**F-box only protein 10 (FBXO10) in Homo sapiens**

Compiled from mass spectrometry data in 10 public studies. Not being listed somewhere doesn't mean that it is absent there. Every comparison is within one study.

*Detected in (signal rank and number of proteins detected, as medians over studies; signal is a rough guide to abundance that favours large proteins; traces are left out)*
* germinal vesicle oocytes | #1400 of 6000 (1 study)
* 2-cell embryo | #1700 of 6100 (1 study)
* blastocyst | #2600 of 5800 (1 study)
* D283 Med cells | #3900 of 9600 (1 study)

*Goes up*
* proliferative early-passage human IMR90 lung fibroblasts | hydrogen peroxide (2 h, lysed 24 h later) vs untreated | 2.7x (n=3)
* human IMR90 lung fibroblasts | 8 uM Bortezomib (4 h) vs untreated, proliferative cells | 1.7x (n=4)
* H9 human embryonic stem cells differentiating into induced neurons by NGN2 induction | day 1 vs day 0 of neuronal differentiation | 2.4x (n=2)
* H9 human embryonic stem cells differentiating into induced neurons by NGN2 induction | day 2 vs day 0 of neuronal differentiation | 2.5x (n=2)
* H9 human embryonic stem cells differentiating into induced neurons by NGN2 induction | day 4 vs day 0 of neuronal differentiation | 1.6x (n=2)
* H9 human embryonic stem cells differentiating into induced neurons by NGN2 induction | day 6 vs day 0 of neuronal differentiation | 1.7x (n=2); this study has 3 more such comparisons
* immortalized human KM155C25 skeletal muscle satellite cells | differentiation day 1 (24 h) vs proliferating myoblasts (day -1) | 1.4x (n=3)
* immortalized human KM155C25 skeletal muscle satellite cells | differentiation day 2 (48 h) vs proliferating myoblasts (day -1) | 1.3x (n=3)
* immortalized human KM155C25 skeletal muscle satellite cells | differentiation day 3 (72 h) vs proliferating myoblasts (day -1) | 1.5x (n=3)
* immortalized human KM155C25 skeletal muscle satellite cells | differentiation day 4 (96 h) vs proliferating myoblasts (day -1) | 1.4x (n=3)
* human PANC-1 pancreatic cancer cells | RMC-7977 (168 h) vs DMSO | 2.1x (n=3)
* in vitro differentiated human SGBS adipocytes | 10 µM TBBPA vs DMSO (8 days) | 3.7x (n=4)
* in vitro differentiated human SGBS adipocytes | 10 µM TCBPA vs DMSO (8 days) | 4.5x (n=4)
* human SH-SY5Y neuroblastoma cells | differentiation for 10 days vs undifferentiated, wild type | quantified only in WT differentiated 10 (n=3)

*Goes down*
* human HEK293T cells | miR-34a vs negative control siRNA | 1.5x (n=5)
* human HEK293T cells | abasic-modified miR-34a vs negative control siRNA | 1.5x (n=5)
* human induced pluripotent stem cells 201B7 vs human dermal fibroblasts HDF1388 in culture | iPSC 201B7 vs parental dermal fibroblasts | 2.8x (n=3)